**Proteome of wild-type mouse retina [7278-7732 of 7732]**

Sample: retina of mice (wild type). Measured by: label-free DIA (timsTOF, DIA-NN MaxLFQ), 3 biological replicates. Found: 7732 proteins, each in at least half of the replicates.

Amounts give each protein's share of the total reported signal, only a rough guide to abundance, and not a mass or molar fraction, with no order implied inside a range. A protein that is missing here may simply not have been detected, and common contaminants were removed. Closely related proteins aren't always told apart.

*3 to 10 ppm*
gene_name	accession	description
Abcc4	E9Q236	ATP-binding cassette sub-family C member 4
Abhd3	Q91ZH7	Phospholipase ABHD3
Abhd8	Q8R0P8	Protein ABHD8
Actmap	J3QPC3	Actin maturation protease
Actn2	Q9JI91	Alpha-actinin-2
Adcy3	Q8VHH7	Adenylate cyclase type 3
Ap4e1	Q80V94	AP-4 complex subunit epsilon-1
Apoc3	P33622	Apolipoprotein C-III
Arhgap31	A6X8Z5	Rho GTPase-activating protein 31
Ascc3	E9PZJ8	Activating signal cointegrator 1 complex subunit 3
Atf6	F6VAN0	Cyclic AMP-dependent transcription factor ATF-6 alpha
B3galt2	O54905	Beta-1,3-galactosyltransferase 2
Bin2	D3Z6Q9	Bridging integrator 2
Brwd1	Q921C3	Bromodomain and WD repeat-containing protein 1
C1qb	P14106	Complement C1q subcomponent subunit B
Ccdc8	D3YZV8	Coiled-coil domain-containing protein 8 homolog
Ccp110	Q7TSH4	Centriolar coiled-coil protein of 110 kDa
Cdk6	Q64261	Cyclin-dependent kinase 6
Cdkn2c	Q60772	Cyclin-dependent kinase 4 inhibitor C
Cdkn2d	Q60773	Cyclin-dependent kinase 4 inhibitor D
Chadl	E9Q7T7	Chondroadherin-like protein
Chrm2	Q9ERZ4	Muscarinic acetylcholine receptor M2
Cldn1	O88551	Claudin-1
Cln8	Q9QUK3	Protein CLN8
Cnot6	Q8K3P5	CCR4-NOT transcription complex subunit 6
Ctss	O70370	Cathepsin S
Dcun1d4	Q8CCA0	DCN1-like protein 4
Ddx10	Q80Y44	Probable ATP-dependent RNA helicase DDX10
Dgcr2	P98154	Integral membrane protein DGCR2/IDD
Dlc1	Q9R0Z9	Rho GTPase-activating protein 7
Dolk	Q8R2Y3	Dolichol kinase
Eef1akmt4-Ece2/Ece2	P0DPD9	EEF1AKMT4-ECE2 readthrough transcript protein
Efcab14	Q8BGQ6	EF-hand calcium-binding domain-containing protein 14
Elapor1	A2AFS3	Endosome/lysosome-associated apoptosis and autophagy regulator 1
Eml6	Q5SQM0	Echinoderm microtubule-associated protein-like 6
Extl3	Q9WVL6	Exostosin-like 3
Eya3	P97480	Protein phosphatase EYA3
Fam163a	Q8CAA5	Protein FAM163A
Fam222a	Q6PGH4	Protein FAM222A
Faxc	Q3UMF9	Failed axon connections homolog
Ggact	Q923B0	Gamma-glutamylaminecyclotransferase
Glt8d1	Q6NSU3	Glycosyltransferase 8 domain-containing protein 1
Grm4	Q68EF4	Metabotropic glutamate receptor 4
Herc2	Q4U2R1	E3 ubiquitin-protein ligase HERC2
Hunk	O88866	Hormonally up-regulated neu tumor-associated kinase
Ice1	E9Q286	Little elongation complex subunit 1
Ipcef1	Q5DU31	Interactor protein for cytohesin exchange factors 1
Ipo8	Q7TMY7	Importin-8
Kdm1b	Q8CIG3	Lysine-specific histone demethylase 1B
Kdm2b	Q6P1G2	Lysine-specific demethylase 2B
Kdm4a	Q8BW72	Lysine-specific demethylase 4A
Klhdc2	Q4G5Y1	Kelch domain-containing protein 2
L3hypdh	Q9CXA2	Trans-L-3-hydroxyproline dehydratase
Lcorl	Q3U285	Ligand-dependent nuclear receptor corepressor-like protein
Lgals9	O08573	Galectin-9
Lpo	Q5SW46	Lactoperoxidase
Lrrc7	Q80TE7	Leucine-rich repeat-containing protein 7
Lrrc75a	Q7TSF4	Leucine-rich repeat-containing protein 75A
Marchf6	Q6ZQ89	E3 ubiquitin-protein ligase MARCHF6
Mex3d	Q3UE17	RNA-binding protein MEX3D
Mga	A2AWL7	MAX gene-associated protein
Moxd1	Q9CXI3	DBH-like monooxygenase protein 1
Mtf1	Q07243	Metal regulatory transcription factor 1
Muc4	Q8JZM8	Mucin-4
Myh4	Q5SX39	Myosin-4
Naa80	Q9R123	N-alpha-acetyltransferase 80
Nadsyn1	Q711T7	Glutamine-dependent NAD(+) synthetase
Naprt	Q8CC86	Nicotinate phosphoribosyltransferase
Nat9	Q3UG98	Alpha/beta-tubulin-N-acetyltransferase 9
Nek4	Q9Z1J2	Serine/threonine-protein kinase Nek4
Nfkb2	Q9WTK5	Nuclear factor NF-kappa-B p100 subunit
Noa1	Q9JJG9	Nitric oxide-associated protein 1
Noc4l	Q8BHY2	Nucleolar complex protein 4 homolog
Nol8	Q3UHX0	Nucleolar protein 8
Ntan1	Q64311	Protein N-terminal asparagine amidohydrolase
Orc3	Q9JK30	Origin recognition complex subunit 3
Orc4	O88708	Origin recognition complex subunit 4
Pan3	Q640Q5	PAN2-PAN3 deadenylation complex subunit Pan3
Panx2	Q6IMP4	Pannexin-2
Paxx	Q8K0Y7	Protein PAXX
Pex12	Q8VC48	Peroxisome assembly protein 12
Pex6	Q99LC9	Peroxisomal ATPase PEX6
Pnck	Q9QYK9	Calcium/calmodulin-dependent protein kinase type 1B
Pogk	Q80TC5	Pogo transposable element with KRAB domain
Pou4f1	P17208	POU domain, class 4, transcription factor 1
Ppan	Q91YU8	Suppressor of SWI4 1 homolog
Ppp2r1b	Q7TNP2	Serine/threonine-protein phosphatase 2A 65 kDa regulatory subunit A beta isoform
Prmt6	Q6NZB1	Protein arginine N-methyltransferase 6
Ptov1	Q91VU8	Prostate tumor-overexpressed gene 1 protein homolog
Ptprm	P28828	Receptor-type tyrosine-protein phosphatase mu
Pus10	Q9D3U0	tRNA pseudouridine synthase Pus10
Rab31	Q921E2	Ras-related protein Rab-31
Rassf4	Q8CB96	Ras association domain-containing protein 4
Rc3h2	P0C090	Roquin-2
Rcbtb1	Q6NXM2	RCC1 and BTB domain-containing protein 1
Recql5	Q8VID5	ATP-dependent DNA helicase Q5
Rgp1	Q8BHT7	RAB6A-GEF complex partner protein 2
Rnf168	Q80XJ2	E3 ubiquitin-protein ligase RNF168
Senp1	P59110	Sentrin-specific protease 1
Serhl	Q9EPB5	Serine hydrolase-like protein
Shd	O88834	SH2 domain-containing adapter protein D
Sirt6	P59941	NAD-dependent protein deacylase sirtuin-6
Slco3a1	Q8R3L5	Solute carrier organic anion transporter family member 3A1
Smarca1	Q6PGB8	SWI/SNF-related matrix-associated actin-dependent regulator of chromatin subfamily A member 1
Snrnp35	Q9D384	U11/U12 small nuclear ribonucleoprotein 35 kDa protein
Snx8	Q8CFD4	Sorting nexin-8
Sobp	Q0P5V2	Sine oculis-binding protein homolog
Sphk2	Q9JIA7	Sphingosine kinase 2
Sptlc2	P97363	Serine palmitoyltransferase 2
St3gal4	Q91Y74	CMP-N-acetylneuraminate-beta-galactosamide-alpha-2,3-sialyltransferase 4
St3gal5	O88829	Lactosylceramide alpha-2,3-sialyltransferase
Strip2	Q8C9H6	Striatin-interacting proteins 2
Talpid3	E9PV87	Protein TALPID3
Tbc1d20	Q9D9I4	TBC1 domain family member 20
Tceanc2	Q8R2M0	Transcription elongation factor A N-terminal and central domain-containing protein 2
Tefm	Q5SSK3	Transcription elongation factor, mitochondrial
Telo2	Q9DC40	Telomere length regulation protein TEL2 homolog
Tiam1	Q60610	Rho guanine nucleotide exchange factor TIAM1
Tinagl1	Q99JR5	Tubulointerstitial nephritis antigen-like
Trim21	Q62191	E3 ubiquitin-protein ligase TRIM21
Trim35	Q8C006	E3 ubiquitin-protein ligase TRIM35
Trim65	Q8BFW4	E3 ubiquitin-protein ligase TRIM65
Trmt10a	Q8C1Z8	tRNA methyltransferase 10 homolog A
Trmt44	Q9D2Q2	Probable tRNA (uracil-O(2)-)-methyltransferase
Tti2	Q8BGV4	TELO2-interacting protein 2
Uck2	Q99PM9	Uridine-cytidine kinase 2
Ufsp1	Q9CZP0	Ufm1-specific protease 1
Usp28	Q5I043	Ubiquitin carboxyl-terminal hydrolase 28
Utp11	Q9CZJ1	Probable U3 small nucleolar RNA-associated protein 11
Wdr24	Q8CFJ9	GATOR2 complex protein WDR24
Wdr83	Q9DAJ4	WD repeat domain-containing protein 83
Xkr6	E9Q6C8	XK-related protein 6
Zbtb33	Q8BN78	Transcriptional regulator Kaiso
Zcchc18	Q8VD24	Zinc finger CCHC domain-containing protein 18
Zfp3	Q8BLB0	Zinc finger protein 3
Znf821	Q6PD05	Zinc finger protein 821

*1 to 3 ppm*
symbol	accession	protein
Abcb9	Q9JJ59	ABC-type oligopeptide transporter ABCB9
Abcc10	Q8R4P9	ATP-binding cassette sub-family C member 10
Abcc5	Q9R1X5	ATP-binding cassette sub-family C member 5
Abcc9	P70170	ATP-binding cassette sub-family C member 9
Aebp2	Q9Z248	Zinc finger protein AEBP2
Ag2	Q3UPL5	Uncharacterized protein C11orf96 homolog
Ahr	P30561	Aryl hydrocarbon receptor
Aldh3b1	Q80VQ0	Aldehyde dehydrogenase family 3 member B1
Alkbh6	Q8K2U2	Probable RNA/DNA demethylase ALKBH6
Ap5b1	Q3TAP4	AP-5 complex subunit beta-1
Ap5z1	Q3U829	AP-5 complex subunit zeta-1
Apc2	Q9Z1K7	Adenomatous polyposis coli protein 2
Arel1	Q8CHG5	Apoptosis-resistant E3 ubiquitin protein ligase 1
Arhgap6	O54834	Rho GTPase-activating protein 6
Arid5b	Q8BM75	AT-rich interactive domain-containing protein 5B
Armc5	Q5EBP3	Armadillo repeat-containing protein 5
Ascc2	Q91WR3	Activating signal cointegrator 1 complex subunit 2
Ash1l	Q99MY8	Histone-lysine N-methyltransferase ASH1L
Aspn	Q99MQ4	Asporin
Atat1	Q8K341	Alpha-tubulin N-acetyltransferase 1
Atp13a2	Q9CTG6	Polyamine-transporting ATPase 13A2
Atrip	Q8BMG1	ATR-interacting protein
Atxn7l3b	Q3UD01	Ataxin-7-like protein 3B
Bahd1	Q497V6	Bromo adjacent homology domain-containing 1 protein
Bend4	P86174	BEN domain-containing protein 4
Bltp2	Q5SYL3	Bridge-like lipid transfer protein family member 2
Brinp2	Q6DFY8	BMP/retinoic acid-inducible neural-specific protein 2
Brix1	Q9DCA5	Ribosome biogenesis protein BRX1 homolog
C4b	P01029	Complement C4-B
Cacna1e	Q61290	Voltage-dependent R-type calcium channel subunit alpha-1E
Calcrl	Q9R1W5	Calcitonin gene-related peptide type 1 receptor
Ccdc120	A2AEV7	Coiled-coil domain-containing protein 120
Ccnl2	Q9JJA7	Cyclin-L2
Cd180	Q62192	CD180 antigen
Cd1d1	P11609	Antigen-presenting glycoprotein CD1d1
Cdh3	P10287	Cadherin-3
Ceacam1	P31809	Cell adhesion molecule CEACAM1
Cenpu	Q8C4M7	Centromere protein U
Cep162	Q6ZQ06	Centrosomal protein of 162 kDa
Cep78	Q6IRU7	Centrosomal protein of 78 kDa
Cep89	Q9CZX2	Centrosomal protein of 89 kDa
Cep95	Q8BVV7	Centrosomal protein of 95 kDa
Cfi	Q61129	Complement factor I
Cgref1	Q8R1U2	Cell growth regulator with EF hand domain protein 1
Cit	P49025	Citron Rho-interacting kinase
Clk1	P22518	Dual specificity protein kinase CLK1
Cln5	Q3UMW8	Bis(monoacylglycero)phosphate synthase CLN5
Cntn5	P68500	Contactin-5
Coq6	Q8R1S0	Ubiquinone biosynthesis monooxygenase COQ6, mitochondrial
Crybg3	Q80W49	Beta/gamma crystallin domain-containing protein 3
Ctu1	Q99J10	Cytoplasmic tRNA 2-thiolation protein 1
Cyp2s1	Q9DBX6	Cytochrome P450 2S1
Dbndd1	Q9CZ00	Dysbindin domain-containing protein 1
Dcx	O88809	Neuronal migration protein doublecortin
Dennd11	Q3UHG7	DENN domain-containing protein 11
Depdc5	P61460	GATOR1 complex protein DEPDC5
Diaph2	O70566	Protein diaphanous homolog 2
Dlg5	E9Q9R9	Disks large homolog 5
Dop1a	Q8BL99	Protein DOP1A
Dph5	Q9CWQ0	Diphthine methyl ester synthase
Dus2	Q9D7B1	tRNA-dihydrouridine(20) synthase [NAD(P)+]-like
Dynlt2b	Q9CQ66	Dynein light chain Tctex-type protein 2B
Echdc2	Q3TLP5	Enoyl-CoA hydratase domain-containing protein 2, mitochondrial
Edrf1	Q6GQV7	Erythroid differentiation-related factor 1
Eif2ak2	Q03963	Interferon-induced, double-stranded RNA-activated protein kinase
Eif2ak3	Q9Z2B5	Eukaryotic translation initiation factor 2-alpha kinase 3
Eif2d	Q61211	Eukaryotic translation initiation factor 2D
Elmo3	Q8BYZ7	Engulfment and cell motility protein 3
Enpp3	Q6DYE8	Ectonucleotide pyrophosphatase/phosphodiesterase family member 3
Ephb1	Q8CBF3	Ephrin type-B receptor 1
Epm2a	Q9WUA5	Laforin
Ercc8	Q8CFD5	DNA excision repair protein ERCC-8
F12	Q80YC5	Coagulation factor XII
Faap100	A2ACJ2	Fanconi anemia core complex-associated protein 100
Fam110a	Q8R184	Protein FAM110A
Fam13b	Q8K2H3	Protein FAM13B
Fam149a	Q8CFV2	Protein FAM149A
Fbxl15	Q91W61	F-box/LRR-repeat protein 15
Fem1b	Q9Z2G0	Protein fem-1 homolog B
Fgfr1	P16092	Fibroblast growth factor receptor 1
Fig4	Q91WF7	Polyphosphoinositide phosphatase
Fkrp	Q8CG64	Ribitol 5-phosphate transferase FKRP
Fnbp1l	Q8K012	Formin-binding protein 1-like
Foxn3	Q499D0	Forkhead box protein N3
Frat1	P70339	Proto-oncogene FRAT1
Frs2	Q8C180	Fibroblast growth factor receptor substrate 2
Fsaf1	Q8CIL4	40S small subunit processome assembly factor 1
Galnt16	Q9JJ61	Polypeptide N-acetylgalactosaminyltransferase 16
Gid4	Q9CPY6	Glucose-induced degradation protein 4 homolog
Glyctk	Q8QZY2	Glycerate kinase
Gnptg	Q6S5C2	N-acetylglucosamine-1-phosphotransferase subunit gamma
Gtf2ird1	Q9JI57	General transcription factor II-I repeat domain-containing protein 1
Heatr5a	Q5PRF0	HEAT repeat-containing protein 5A
Heatr6	Q6P1G0	HEAT repeat-containing protein 6
Hectd2	Q8CDU6	Probable E3 ubiquitin-protein ligase HECTD2
Helb	Q6NVF4	DNA helicase B
Helz	Q6DFV5	Probable helicase with zinc finger domain
Hif1a	Q61221	Hypoxia-inducible factor 1-alpha
Hmces	Q8R1M0	Abasic site processing protein HMCES
Homez	Q80W88	Homeobox and leucine zipper protein Homez
Ica1l	Q3TY65	Islet cell autoantigen 1-like protein
Icam1	P13597	Intercellular adhesion molecule 1
Ice2	Q3UZ18	Little elongation complex subunit 2
Ift20	Q61025	Intraflagellar transport protein 20 homolog
Ighg2b	P01867	Immunoglobulin heavy constant gamma 2B
Inpp5e	Q9JII1	Phosphatidylinositol polyphosphate 5-phosphatase type IV
Irf9	Q61179	Interferon regulatory factor 9
Islr2	Q5RKR3	Immunoglobulin superfamily containing leucine-rich repeat protein 2
Itgam	P05555	Integrin alpha-M
Itpkc	Q7TS72	Inositol-trisphosphate 3-kinase C
Jade2	Q6ZQF7	E3 ubiquitin-protein ligase Jade-2
Kalrn	A2CG49	Kalirin
Kcna6	Q61923	Potassium voltage-gated channel subfamily A member 6
Kctd3	Q8BFX3	BTB/POZ domain-containing protein KCTD3
Kifc3	O35231	Kinesin-like protein KIFC3
Kit	P05532	Mast/stem cell growth factor receptor Kit
Kiz	Q3UXL4	Centrosomal protein kizuna
Klhdc8a	Q91XA8	Kelch domain-containing protein 8A
Klhl20	Q8VCK5	Kelch-like protein 20
Lancl3	Q8CD19	LanC-like protein 3
Lcor	Q6ZPI3	Ligand-dependent corepressor
Lig4	Q8BTF7	DNA ligase 4
Lipe	P54310	Hormone-sensitive lipase
Lonp2	Q9DBN5	Lon protease homolog 2, peroxisomal
Lrch2	Q3UMG5	Leucine-rich repeat and calponin homology domain-containing protein 2
Lrrc14	Q8VC16	Leucine-rich repeat-containing protein 14
Lsr	Q99KG5	Lipolysis-stimulated lipoprotein receptor
Ltbp3	Q61810	Latent-transforming growth factor beta-binding protein 3
Lyn	P25911	Tyrosine-protein kinase Lyn
Map3k1	P53349	Mitogen-activated protein kinase kinase kinase 1
Map3k13	Q1HKZ5	Mitogen-activated protein kinase kinase kinase 13
Mb21d2	Q8C525	Nucleotidyltransferase MB21D2
Mcm5	P49718	DNA replication licensing factor MCM5
Mcpt4	P21812	Mast cell protease 4
Mdm2	P23804	E3 ubiquitin-protein ligase Mdm2
Med11	Q9D8C6	Mediator of RNA polymerase II transcription subunit 11
Med13	Q5SWW4	Mediator of RNA polymerase II transcription subunit 13
Mettl15	Q9DCL4	12S rRNA N(4)-cytidine methyltransferase METTL15
Mettl17	Q3U2U7	Ribosome assembly protein METTL17, mitochondrial
Micu2	Q8CD10	Calcium uptake protein 2, mitochondrial
Mindy3	Q9CV28	Ubiquitin carboxyl-terminal hydrolase MINDY-3
Mllt10	O54826	Protein AF-10
Mllt3	A2AM29	Protein AF-9
Mmp17	Q9R0S3	Matrix metalloproteinase-17
Mon1b	Q8BMQ8	Vacuolar fusion protein MON1 homolog B
Morn4	Q6PGF2	MORN repeat-containing protein 4
Mospd3	Q8BGG6	Motile sperm domain-containing protein 3
Mrc2	Q64449	C-type mannose receptor 2
Mthfsd	Q3URQ7	Methenyltetrahydrofolate synthase domain-containing protein
Mtrf1l	Q8BJU9	Peptide chain release factor 1-like, mitochondrial
Myo16	Q5DU14	Unconventional myosin-XVI
Myo1e	E9Q634	Unconventional myosin-Ie
Mysm1	Q69Z66	Deubiquitinase MYSM1
Nacc2	Q9DCM7	Nucleus accumbens-associated protein 2
Ncoa3	O09000	Nuclear receptor coactivator 3
Nectin3	Q9JLB9	Nectin-3
Nek3	Q9R0A5	Serine/threonine-protein kinase Nek3
Nepro	Q8R2U2	Nucleolus and neural progenitor protein
Neto2	Q8BNJ6	Neuropilin and tolloid-like protein 2
Neurl4	Q5NCX5	Neuralized-like protein 4
Neurod1	Q60867	Neurogenic differentiation factor 1
Nhlrc3	Q8CCH2	NHL repeat-containing protein 3
Noc3l	Q8VI84	Nucleolar complex protein 3 homolog
Nol10	Q5RJG1	Nucleolar protein 10
Nom1	Q3UFM5	Nucleolar MIF4G domain-containing protein 1
Nradd	Q8CJ26	Death domain-containing membrane protein NRADD
Nrp1	P97333	Neuropilin-1
Nt5dc1	Q8C5P5	5'-nucleotidase domain-containing protein 1
Nwd2	Q6P5U7	NACHT and WD repeat domain-containing protein 2
Odad4	Q9D4B2	Outer dynein arm-docking complex subunit 4
Pacc1	Q9D771	Proton-activated chloride channel
Pald1	P70261	Paladin
Pan2	Q8BGF7	PAN2-PAN3 deadenylation complex catalytic subunit Pan2
Pard3b	Q9CSB4	Partitioning defective 3 homolog B
Parp10	Q8CIE4	Protein mono-ADP-ribosyltransferase PARP10
Parp12	Q8BZ20	Protein mono-ADP-ribosyltransferase PARP12
Parp3	Q3ULW8	Protein mono-ADP-ribosyltransferase PARP3
Pcnx1	Q9QYC1	Pecanex-like protein 1
Peak1	Q69Z38	Inactive tyrosine-protein kinase PEAK1
Pecr	Q99MZ7	Peroxisomal trans-2-enoyl-CoA reductase
Peg3	Q3URU2	Paternally-expressed gene 3 protein
Per1	O35973	Period circadian protein homolog 1
Pfkfb4	Q6DTY7	6-phosphofructo-2-kinase/fructose-2,6-bisphosphatase 4
Phf21b	Q8C966	PHD finger protein 21B
Phka2	Q8BWJ3	Phosphorylase b kinase regulatory subunit alpha, liver isoform
Phkb	Q7TSH2	Phosphorylase b kinase regulatory subunit beta
Phkg2	Q9DB30	Phosphorylase b kinase gamma catalytic chain, liver/testis isoform
Phyh	O35386	Phytanoyl-CoA dioxygenase, peroxisomal
Pign	Q9R1S3	GPI ethanolamine phosphate transferase 1
Pik3c2a	Q61194	Phosphatidylinositol 4-phosphate 3-kinase C2 domain-containing subunit alpha
Plekha8	Q80W71	Pleckstrin homology domain-containing family A member 8
Plekhm3	Q8BM47	Pleckstrin homology domain-containing family M member 3
Plod1	Q9R0E2	Procollagen-lysine,2-oxoglutarate 5-dioxygenase 1
Plscr3	Q9JIZ9	Phospholipid scramblase 3
Pnma8a	Q80VM8	Paraneoplastic antigen-like protein 8A
Poglut3	G5E897	Protein O-glucosyltransferase 3
Poli	Q6R3M4	DNA polymerase iota
Polr3b	P59470	DNA-directed RNA polymerase III subunit RPC2
Polr3e	Q9CZT4	DNA-directed RNA polymerase III subunit RPC5
Pomt1	Q8R2R1	Protein O-mannosyl-transferase 1
Ppfibp2	O35711	Liprin-beta-2
Ppp2r2b	Q6ZWR4	Serine/threonine-protein phosphatase 2A 55 kDa regulatory subunit B beta isoform
Prkd3	Q8K1Y2	Serine/threonine-protein kinase D3
Prkdc	P97313	DNA-dependent protein kinase catalytic subunit
Prmt3	Q922H1	Protein arginine N-methyltransferase 3
Ptpn13	Q64512	Tyrosine-protein phosphatase non-receptor type 13
Pus3	Q9JI38	tRNA pseudouridine(38/39) synthase
Q8K1L6	Q8K1L6	Uncharacterized protein C16orf74 homolog
Qser1	A0A338P6K9	Glutamine and serine-rich protein 1
Rab11fip3	Q8CHD8	Rab11 family-interacting protein 3
Rab43	Q8CG50	Ras-related protein Rab-43
Rad54l2	Q99NG0	Helicase ARIP4
Rasip1	Q3U0S6	Ras-interacting protein 1
Raver2	Q7TPD6	Ribonucleoprotein PTB-binding 2
Rbm12b1	Q80YR9	RNA-binding protein 12B-A
Reep3	Q99KK1	Receptor expression-enhancing protein 3
Ret	P35546	Proto-oncogene tyrosine-protein kinase receptor Ret
Rgn	Q64374	Regucalcin
Ripk1	Q60855	Receptor-interacting serine/threonine-protein kinase 1
Rlim	Q9WTV7	E3 ubiquitin-protein ligase RLIM
Rnf213	E9Q555	E3 ubiquitin-protein ligase RNF213
Sall3	Q62255	Sal-like protein 3
Satb1	Q60611	DNA-binding protein SATB1
Scmh1	Q8K214	Polycomb protein SCMH1
Scn1a	A2APX8	Sodium channel protein type 1 subunit alpha
Scn1b	P97952	Sodium channel regulatory subunit beta-1
Scyl3	Q9DBQ7	Protein-associating with the carboxyl-terminal domain of ezrin
Sesn3	Q9CYP7	Sestrin-3
Setdb2	Q8C267	Histone-lysine N-methyltransferase SETDB2
Sh3rf1	Q69ZI1	E3 ubiquitin-protein ligase SH3RF1
Sipa1	P46062	Signal-induced proliferation-associated protein 1
Slc10a4	Q3UEZ8	Sodium/bile acid cotransporter 4
Slc22a17	Q9D9E0	Solute carrier family 22 member 17
Slc27a6	E9Q9W4	Long-chain fatty acid transport protein 6
Slc35c1	Q8BLX4	GDP-fucose transporter 1
Slitrk3	Q810B9	SLIT and NTRK-like protein 3
Slitrk5	Q810B7	SLIT and NTRK-like protein 5
Smim12	Q78RX3	Small integral membrane protein 12
Smoc1	Q8BLY1	SPARC-related modular calcium-binding protein 1
Smpdl3a	P70158	Cyclic GMP-AMP phosphodiesterase SMPDL3A
Soat1	Q61263	Sterol O-acyltransferase 1
Spats2l	Q91WJ7	SPATS2-like protein
Sppl2b	Q3TD49	Signal peptide peptidase-like 2B
Sptlc1	O35704	Serine palmitoyltransferase 1
Sqle	P52019	Squalene monooxygenase
St3gal3	P97325	CMP-N-acetylneuraminate-beta-1,4-galactoside alpha-2,3-sialyltransferase
Stard3	Q61542	StAR-related lipid transfer protein 3
Stk17b	Q8BG48	Serine/threonine-protein kinase 17B
Stk32c	Q8QZV4	Serine/threonine-protein kinase 32C
Styx	Q60969	Serine/threonine/tyrosine-interacting protein
Syt15	Q8C6N3	Synaptotagmin-15
Taf1a	P97357	TATA box-binding protein-associated factor RNA polymerase I subunit A
Tap2	P36371	Antigen peptide transporter 2
Tbc1d8b	A3KGB4	TBC1 domain family member 8B
Thbs1	P35441	Thrombospondin-1
Timp2	P25785	Metalloproteinase inhibitor 2
Tlcd4	Q8CGF5	TLC domain-containing protein 4
Tle4	Q62441	Transducin-like enhancer protein 4
Tmem132d	Q76HP3	Transmembrane protein 132D
Tmem62	Q8BXJ9	Transmembrane protein 62
Tmub2	Q3V209	Transmembrane and ubiquitin-like domain-containing protein 2
Tnk2	O54967	Activated CDC42 kinase 1
Tnks	Q6PFX9	Poly [ADP-ribose] polymerase tankyrase-1
Tnnc2	P20801	Troponin C, skeletal muscle
Tns2	Q8CGB6	Tensin-2
Tob1	Q61471	Protein Tob1
Togaram1	Q6A070	TOG array regulator of axonemal microtubules protein 1
Tradd	Q3U0V2	Tumor necrosis factor receptor type 1-associated DEATH domain protein
Trak1	Q6PD31	Trafficking kinesin-binding protein 1
Trerf1	Q8BXJ2	Transcriptional-regulating factor 1
Trim12a	Q99PQ1	Tripartite motif-containing protein 12A
Trim26	Q99PN3	Tripartite motif-containing protein 26
Tspoap1	Q7TNF8	Peripheral-type benzodiazepine receptor-associated protein 1
Ttbk1	Q6PCN3	Tau-tubulin kinase 1
Ttbk2	Q3UVR3	Tau-tubulin kinase 2
Ttc17	E9PVB5	Tetratricopeptide repeat protein 17
Ttf1	Q62187	Transcription termination factor 1
Ttl	P38585	Tubulin--tyrosine ligase
Ttn	A2ASS6	Titin
Tuft1	O08970	Tuftelin
Ugcg	O88693	Ceramide glucosyltransferase
Urb1	Q571H0	Nucleolar pre-ribosomal-associated protein 1
Usp13	Q5BKP2	Ubiquitin carboxyl-terminal hydrolase 13
Utp20	Q5XG71	Small subunit processome component 20 homolog
Utp25	Q8BTT6	U3 small nucleolar RNA-associated protein 25 homolog
Utp3	Q9JI13	Something about silencing protein 10
Utp4	Q8R2N2	U3 small nucleolar RNA-associated protein 4 homolog
Uxs1	Q91XL3	UDP-glucuronic acid decarboxylase 1
Whrn	Q80VW5	Whirlin
Wipf1	Q8K1I7	WAS/WASL-interacting protein family member 1
Wrap73	Q9JM98	WD repeat-containing protein WRAP73
Ydjc	Q14BV6	Carbohydrate deacetylase
Yju2b	Q9D516	Probable splicing factor YJU2B
Zbtb17	Q60821	Zinc finger and BTB domain-containing protein 17
Zbtb45	Q52KG4	Zinc finger and BTB domain-containing protein 45
Zcchc7	B1AX39	Zinc finger CCHC domain-containing protein 7
Zdbf2	Q5SS00	DBF4-type zinc finger-containing protein 2 homolog
Zfp64	Q99KE8	Zinc finger protein 64
Zfp646	Q6NV66	Zinc finger protein 646
Zfpm1	O35615	Zinc finger protein ZFPM1
Znf250	Q7TNU6	Zinc finger protein 250
Znf354c	Q571J5	Zinc finger protein 354C
Znf385c	A2A5E6	Zinc finger protein 385C
Znf423	Q80TS5	Zinc finger protein 423
Zscan2	Q07230	Zinc finger and SCAN domain-containing protein 2

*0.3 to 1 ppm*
gene	protein_id	name
Hecw2	Q6I6G8	E3 ubiquitin-protein ligase HECW2
Ighmbp2	P40694	DNA-binding protein SMUBP-2
Map10	Q8BJS7	Microtubule-associated protein 10
Myo9b	Q9QY06	Unconventional myosin-IXb
Ngp	O08692	Neutrophilic granule protein
Pxdn	Q3UQ28	Peroxidasin homolog
Rad1	Q9QWZ1	Cell cycle checkpoint protein RAD1
Rgs12	Q8CGE9	Regulator of G-protein signaling 12
Rhoj	Q9ER71	Rho-related GTP-binding protein RhoJ
S100pbp	Q9D5K4	S100P-binding protein
Swsap1	Q8VCI7	ATPase SWSAP1
Vwa1	Q8R2Z5	von Willebrand factor A domain-containing protein 1
Zfpm2	Q8CCH7	Zinc finger protein ZFPM2

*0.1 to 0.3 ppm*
gene_name	protein_id	description
Zdhhc21	Q9D270	Palmitoyltransferase ZDHHC21